**Proteome of human THP-1 monocytic cells treated with a cell-permeable cGAMP prodrug STING agonist**

Cyclic GMP-AMP (cGAMP) is made by the DNA sensor cGAS and activates the adaptor STING, which drives type I interferon and cytokine production. Because the charged phosphate backbone keeps cGAMP out of cells, a dideoxy cGAMP analogue was masked as a neutral thioester phosphotriester that cellular esterases such as CES1 remove, trapping the active agonist inside. Human THP-1 monocytic leukemia cells were exposed to 40 nM of this prodrug (bis-HTE-dd-cGAMP) for 18 hours and compared with untreated cells.

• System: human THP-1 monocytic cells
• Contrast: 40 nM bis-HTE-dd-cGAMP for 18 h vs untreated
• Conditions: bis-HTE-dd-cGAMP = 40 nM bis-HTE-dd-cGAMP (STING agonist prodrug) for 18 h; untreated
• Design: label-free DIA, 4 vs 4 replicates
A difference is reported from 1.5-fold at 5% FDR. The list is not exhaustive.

Of 4387 proteins tested, 252 were higher and 116 lower in “bis-HTE-dd-cGAMP” than in “untreated”.

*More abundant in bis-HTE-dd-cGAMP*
• HERC5  65×, 4/4 agree
• DHX58  23×, 4/4 agree
• ISG15  22×, 4/4 agree
• OASL  20×, 4/4 agree
• MX2  18×, 4/4 agree
• MX1  18×, 4/4 agree
• DDX60  14×, 4/4 agree
• SIGLEC1  13×, 4/4 agree
• IL4I1  11×, 4/4 agree
• RIGI  10×, 4/4 agree
• HELZ2  7.8×, 4/4 agree
• PARP9  7.2×, 4/4 agree
• APOL2  7.1×, 4/4 agree
• STAT2  7.1×, 4/4 agree
• HMOX1  6.9×, 4/4 agree
• IFIH1  6.9×, 4/4 agree
• HERC6  6.2×, 4/4 agree
• TRIM22  6.1×, 4/4 agree
• CMPK2  6×, 4/4 agree
• AFAP1  5.9×, 4/4 agree
• OAS2  5.8×, 4/4 agree
• OAS3  5.8×, 4/4 agree
• GBP4  5.6×, 4/4 agree
• IFI16  5.5×, 4/4 agree
• NCF2  5.2×, 4/4 agree
• AXL  5.1×, 4/4 agree
• CSF1R  4.9×, 4/4 agree
• DTX3L  4.5×, 4/4 agree
• SHFL  4.5×, 4/4 agree
• PARP14  4.5×, 4/4 agree
• TAP1  4.2×, 4/4 agree
• LGALS3BP  4.2×, 4/4 agree
• WARS1  4×, 4/4 agree
• PARP12  3.9×, 4/4 agree
• GSTM1  3.7×, 4/4 agree
• JAK2  3.6×, 4/4 agree
• GRAMD1B  3.6×, 4/4 agree
• TRANK1  3.5×, 4/4 agree
• FNDC3A  3.5×, 4/4 agree
• CD276  3.4×, 4/4 agree
• FGD2  3.3×, 4/4 agree
• TAP2  3.2×, 4/4 agree
• RNF213  3.2×, 4/4 agree
• STAT1  3×, 4/4 agree
• TYSND1  3×, 4/4 agree
• GBP2  3×, 4/4 agree
• ZC3HAV1  3×, 4/4 agree
• APOBEC3G  3×, 4/4 agree
• PARP10  2.9×, 4/4 agree
• SAMD9  2.9×, 4/4 agree
• GRB10  2.7×, 4/4 agree
• NR3C1  2.7×, 4/4 agree
• PIK3AP1  2.7×, 4/4 agree
• NEXN  2.7×, 4/4 agree
• IFI35  2.7×, 4/4 agree
• TOR1B  2.7×, 4/4 agree
• ITGB7  2.6×, 4/4 agree
• SZRD1  2.6×, 4/4 agree
• THEMIS2  2.6×, 4/4 agree
• SQOR  2.6×, 4/4 agree
• MYOF  2.5×, 4/4 agree
• SCIN  2.5×, 4/4 agree
• SCLT1  2.5×, 4/4 agree
• LPCAT1  2.5×, 4/4 agree
• PLS3  2.5×, 4/4 agree
• PML  2.4×, 4/4 agree
• RUBCN  2.4×, 4/4 agree
• GLCCI1  2.4×, 4/4 agree
• GALNT12  2.4×, 4/4 agree
• TM7SF2  2.4×, 4/4 agree
• ZNFX1  2.4×, 4/4 agree
• TAPBP  2.4×, 4/4 agree
• RGS3  2.3×, 4/4 agree
• SRPK2  2.3×, 4/4 agree
• TGFB1  2.3×, 4/4 agree
• RAB7B  2.3×, 4/4 agree
• HLA-B  2.3×, 4/4 agree
• FCGR1A  2.3×, 4/4 agree
• IGSF1  2.3×, 4/4 agree
• HIP1R  2.3×, 4/4 agree
• NMI  2.3×, 4/4 agree
• BAZ2A  2.3×, 4/4 agree
• DDX60L  2.3×, 4/4 agree
• SPTLC2  2.3×, 4/4 agree
• MLKL  2.3×, 4/4 agree
• TRIM14  2.2×, 4/4 agree
• IL1RAP  2.2×, 4/4 agree
• GPR89A/GPR89B  2.2×, 4/4 agree
• EML4  2.2×, 4/4 agree
• NAB2  2.2×, 4/4 agree
• SPAG9  2.2×, 4/4 agree
• PLCG2  2.2×, 4/4 agree
• NUB1  2.2×, 4/4 agree
• LRP10  2.2×, 4/4 agree
• MMP14  2.2×, 4/4 agree
• ABHD12  2.1×, 4/4 agree
• NAMPT  2.1×, 4/4 agree
• LAP3  2.1×, 4/4 agree
• GNS  2.1×, 4/4 agree
• SYNE3  2.1×, 4/4 agree
• MYD88  2.1×, 4/4 agree
• TRIM5  2.1×, 4/4 agree
• NUDCD1  2.1×, 4/4 agree
• LRRK1  2.1×, 4/4 agree
• PDLIM7  2.1×, 4/4 agree
• BLVRA  2.1×, 4/4 agree
• GCNT1  2.1×, 4/4 agree
• EMILIN2  2.1×, 4/4 agree
• MYO1E  2.1×, 4/4 agree
• EIF2AK2  2.1×, 4/4 agree
• CYTH4  2×, 4/4 agree
• FILIP1L  2×, 4/4 agree
• TRIM21  2×, 4/4 agree
• ACOT4  2×, 4/4 agree
• TRIM26  2×, 4/4 agree
• F11R  2×, 4/4 agree
• HIRA  2×, 4/4 agree
• PSMB10  2×, 4/4 agree
• SCARB2  2×, 4/4 agree
• PNP  2×, 4/4 agree
• STAT6  2×, 4/4 agree
• MIA3  2×, 4/4 agree
• H1-10  2×, 4/4 agree
• RESF1  2×, 4/4 agree
• PDLIM4  1.9×, 4/4 agree
• ELMO1  1.9×, 4/4 agree
• AP5B1  1.9×, 4/4 agree
• CNP  1.9×, 4/4 agree
• SERPINB9  1.9×, 4/4 agree
• LMNA  1.9×, 4/4 agree
• TPM4  1.9×, 4/4 agree
• NOL12  1.9×, 4/4 agree
• UBA7  1.9×, 4/4 agree
• ELF4  1.9×, 4/4 agree
• PDCL3  1.9×, 4/4 agree
• CMTR1  1.9×, 4/4 agree
• PSEN1  1.9×, 4/4 agree
• MACROH2A1  1.9×, 4/4 agree
• AP1G1  1.9×, 4/4 agree
• CPNE2  1.9×, 4/4 agree
• GSTM3  1.9×, 4/4 agree
• EHD4  1.9×, 4/4 agree
• ZC3H12D  1.9×, 4/4 agree
• GALM  1.9×, 4/4 agree
• N4BP1  1.9×, 4/4 agree
• HLA-C  1.9×, 4/4 agree
• ITGAX  1.8×, 4/4 agree
• CDIPT  1.8×, 4/4 agree
• EXT2  1.8×, 4/4 agree
• DNASE2  1.8×, 4/4 agree
• S100A4  1.8×, 4/4 agree
• ESYT2  1.8×, 4/4 agree
• RAP2B  1.8×, 4/4 agree
• NAPA  1.8×, 4/4 agree
• PEAK1  1.8×, 4/4 agree
• CAPN2  1.8×, 4/4 agree
• INAVA  1.8×, 4/4 agree
• IQGAP2  1.8×, 4/4 agree
• CNDP2  1.8×, 4/4 agree
• SLC25A28  1.8×, 4/4 agree
• TYMP  1.8×, 4/4 agree
• AIDA  1.7×, 4/4 agree
• SVIL  1.7×, 4/4 agree
• PHACTR4  1.7×, 4/4 agree
• HLA-A  1.7×, 4/4 agree
• HLA-DRB1  1.7×, 4/4 agree
• PTPRJ  1.7×, 4/4 agree
• TEP1  1.7×, 4/4 agree
• RTCB  1.7×, 4/4 agree
• H4C1  1.7×, 4/4 agree
• PARP4  1.7×, 4/4 agree
• ANKS1A  1.7×, 4/4 agree
• COL1A2  1.7×, 4/4 agree
• KMT2C  1.7×, 4/4 agree
• MILR1  1.7×, 4/4 agree
• B3GNT2  1.7×, 4/4 agree
• ANXA1  1.7×, 4/4 agree
• IKBKE  1.7×, 4/4 agree
• SAR1B  1.7×, 4/4 agree
• PTBP3  1.6×, 4/4 agree
• CD70  1.6×, 4/4 agree
• PDE1B  1.6×, 4/4 agree
• TGFBI  1.6×, 4/4 agree
• LILRB4  1.6×, 4/4 agree
• BLZF1  1.6×, 4/4 agree
• CD109  1.6×, 4/4 agree
• NPTN  1.6×, 4/4 agree
• GTF2B  1.6×, 4/4 agree
• ADPRS  1.6×, 4/4 agree
• SNX20  1.6×, 4/4 agree
• C3  1.6×, 4/4 agree
• LGALS3  1.6×, 4/4 agree
• MYO9B  1.6×, 4/4 agree
• MAN2A1  1.6×, 4/4 agree
• DHRS9  1.6×, 4/4 agree
• RASA4  1.6×, 4/4 agree
• FUT8  1.6×, 4/4 agree
• FMNL1  1.6×, 4/4 agree
• CPSF2  1.6×, 4/4 agree
• TLE4  1.6×, 4/4 agree
• PABIR1  1.6×, 4/4 agree
• MVP  1.6×, 4/4 agree
• UQCC4  1.6×, 4/4 agree
• ANXA5  1.6×, 4/4 agree
• GPD2  1.6×, 4/4 agree
• PLAA  1.6×, 4/4 agree
• IL3RA  1.6×, 4/4 agree
• ABHD3  1.6×, 4/4 agree
• XRN1  1.6×, 4/4 agree
• ADAR  1.6×, 4/4 agree
• DOK2  1.6×, 4/4 agree
• DENND4C  1.6×, 4/4 agree
• TRIM56  1.6×, 4/4 agree
• NAPRT  1.6×, 4/4 agree
• PAXX  1.5×, 4/4 agree
• TMEM63A  1.5×, 4/4 agree
• HEXB  1.5×, 4/4 agree
• RAB5A  1.5×, 4/4 agree
• MEFV  1.5×, 4/4 agree
• AMBRA1  1.5×, 4/4 agree
• PNPT1  1.5×, 4/4 agree
• GPT2  1.5×, 4/4 agree
• TOM1  1.5×, 4/4 agree
• C15orf39  1.5×, 4/4 agree
• PI4K2B  1.5×, 4/4 agree
• DIP2B  1.5×, 4/4 agree
• TMEM33  1.5×, 4/4 agree
• PTPRE  1.5×, 4/4 agree
• CMAS  1.5×, 4/4 agree
• RRBP1  1.5×, 4/4 agree
• TPM3  1.5×, 4/4 agree
• LPCAT2  1.5×, 4/4 agree
• TTC28  1.5×, 4/4 agree
• RAB3GAP1  1.5×, 4/4 agree
• CRTC2  1.5×, 4/4 agree
• CCDC6  1.5×, 4/4 agree
• ZNF148  1.5×, 4/4 agree

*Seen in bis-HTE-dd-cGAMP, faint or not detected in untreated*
• ISG20  4/4 replicates
• APOL1  4/4 replicates
• TRIM34  4/4 replicates
• P3H2  4/4 replicates
• PLEKHA4  4/4 replicates
• RSAD2  4/4 replicates
• IFIT1  4/4 replicates
• OAS1  4/4 replicates
• AMPH  4/4 replicates
• EPSTI1  4/4 replicates
• BIN1  4/4 replicates
• PELI1  4/4 replicates
• LILRB1  4/4 replicates
• SLFN5  4/4 replicates
• ARAP2  4/4 replicates

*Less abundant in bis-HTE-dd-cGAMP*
• IRF8  4.2×, 4/4 agree
• SAPCD2  3.2×, 4/4 agree
• CFAP97  3.2×, 2/2 agree
• PLPPR3  2.8×, 4/4 agree
• PTPRS  2.7×, 2/2 agree
• UNG  2.7×, 4/4 agree
• SESN3  2.6×, 4/4 agree
• ACAA1  2.5×, 4/4 agree
• DTL  2.5×, 4/4 agree
• SORL1  2.5×, 4/4 agree
• TFAP4  2.4×, 4/4 agree
• LARP4  2.3×, 2/2 agree
• DENND3  2.3×, 4/4 agree
• VLDLR  2.3×, 4/4 agree
• ENDOG  2.2×, 4/4 agree
• RAD18  2.1×, 2/2 agree
• SLAIN1  2.1×, 4/4 agree
• CDCA7L  2.1×, 4/4 agree
• FADS1  2.1×, 4/4 agree
• TFRC  2×, 4/4 agree
• PNPLA2  2×, 4/4 agree
• EIF5A  2×, 4/4 agree
• CDT1  2×, 4/4 agree
• IRS2  2×, 4/4 agree
• UBE2T  2×, 4/4 agree
• CXXC5  1.9×, 4/4 agree
• RBM39  1.9×, 4/4 agree
• MEF2D  1.9×, 4/4 agree
• GINS1  1.9×, 2/2 agree
• MAP3K1  1.9×, 4/4 agree
• RET  1.9×, 4/4 agree
• CSNK1E  1.9×, 4/4 agree
• DCAF13  1.9×, 4/4 agree
• BMP8B  1.9×, 3/3 agree
• MTO1  1.8×, 4/4 agree
• NACC2  1.8×, 4/4 agree
• COX5A  1.8×, 4/4 agree
• ARHGAP11A  1.8×, 4/4 agree
• CDC20  1.8×, 4/4 agree
• GPATCH4  1.8×, 4/4 agree
• MTCL2  1.8×, 4/4 agree
• RAD51  1.8×, 4/4 agree
• UHRF1  1.8×, 4/4 agree
• WDR74  1.7×, 4/4 agree
• EIF4EBP1  1.7×, 4/4 agree
• RC3H1  1.7×, 4/4 agree
• ZNF217  1.7×, 4/4 agree
• ITGA4  1.7×, 4/4 agree
• IFRD2  1.7×, 4/4 agree
• ATAD2  1.7×, 4/4 agree
• LENG9  1.7×, 4/4 agree
• IRAK3  1.7×, 4/4 agree
• NSD1  1.7×, 4/4 agree
• TRHDE  1.7×, 4/4 agree
• SLC2A1  1.7×, 4/4 agree
• SDAD1  1.7×, 4/4 agree
• ZEB2  1.7×, 4/4 agree
• POLRMT  1.7×, 4/4 agree
• MIS18BP1  1.7×, 4/4 agree
• BORA  1.7×, 3/3 agree
• RPF2  1.7×, 4/4 agree
• KANK1  1.7×, 4/4 agree
• KLHL42  1.7×, 4/4 agree
• KIF18B  1.7×, 4/4 agree
• CFL1  1.7×, 4/4 agree
• VAT1  1.7×, 4/4 agree
• KIF20A  1.6×, 4/4 agree
• PSRC1  1.6×, 4/4 agree
• BCCIP  1.6×, 4/4 agree
• TYMS  1.6×, 4/4 agree
• BCOR  1.6×, 4/4 agree
• MRPL1  1.6×, 4/4 agree
• TIMP3  1.6×, 4/4 agree
• FOXRED2  1.6×, 2/2 agree
• ZNF627  1.6×, 4/4 agree
• PTPRF  1.6×, 4/4 agree
• HMG20B  1.6×, 4/4 agree
• RILPL2  1.6×, 4/4 agree
• GSE1  1.6×, 4/4 agree
• EEIG2  1.6×, 4/4 agree
• ODF2  1.6×, 4/4 agree
• RPL23A  1.6×, 4/4 agree
• BICD2  1.6×, 4/4 agree
• CBFA2T3  1.6×, 3/3 agree
• GPATCH1  1.6×, 4/4 agree
• TFB2M  1.6×, 4/4 agree
• SPDL1  1.6×, 4/4 agree
• FAT1  1.6×, 4/4 agree
• SMTN  1.6×, 4/4 agree
• JMJD4  1.6×, 4/4 agree
• RRP9  1.6×, 4/4 agree
• OAT  1.6×, 4/4 agree
• PLOD2  1.6×, 4/4 agree
• TPCN1  1.5×, 4/4 agree
• TOPORS  1.5×, 4/4 agree
• MAP7D3  1.5×, 4/4 agree
• APEH  1.5×, 4/4 agree
• KDM4A  1.5×, 4/4 agree
• SIMC1  1.5×, 4/4 agree
• SLC43A1  1.5×, 4/4 agree
• BLM  1.5×, 4/4 agree
• HLTF  1.5×, 4/4 agree
• MTREX  1.5×, 4/4 agree
• CCNB2  1.5×, 4/4 agree
• MGA  1.5×, 4/4 agree
• TMOD1  1.5×, 4/4 agree
• GOLGA8O/GOLGA8N/GOLGA8Q/…  1.5×, 4/4 agree
• ZPR1  1.5×, 4/4 agree
• WRNIP1  1.5×, 4/4 agree
• KAT6A  1.5×, 4/4 agree
• CCT2  1.5×, 4/4 agree
• STXBP1  1.5×, 4/4 agree
• PGK1  1.5×, 4/4 agree
• RRP8  1.5×, 4/4 agree
• CYP51A1  1.5×, 4/4 agree
• POLQ  1.5×, 3/3 agree

The strongest increases are classic interferon-stimulated proteins: the ISGylation enzymes (HERC5, ISG15), the MX and OAS antiviral families, the RNA sensors RIG-I, MDA5 (IFIH1) and LGP2 (DHX58), and STAT2, with IFIT1, RSAD2 and ISG20 detected only after treatment. Among decreases are several DNA replication and repair proteins (CDT1, GINS1, DTL, RAD51, UBE2T) and the transferrin receptor, consistent with the antiproliferative effect of interferon signalling; these were not directly tied to STING in the study.